== Isoform of A0A9L0TEC1, HYDIN axonemal central pair apparatus protein (HYDIN) in Equus caballus [A0A9L0RB96] ==

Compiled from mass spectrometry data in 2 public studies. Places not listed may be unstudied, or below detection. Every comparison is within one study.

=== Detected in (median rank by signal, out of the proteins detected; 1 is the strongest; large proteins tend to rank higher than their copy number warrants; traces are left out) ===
• left atrium; no. 240 of 2800 (2 studies, 150 to 330)
• left ventricle; no. 300 of 2700 (1 study)
• right atrium; no. 390 of 3000 (1 study)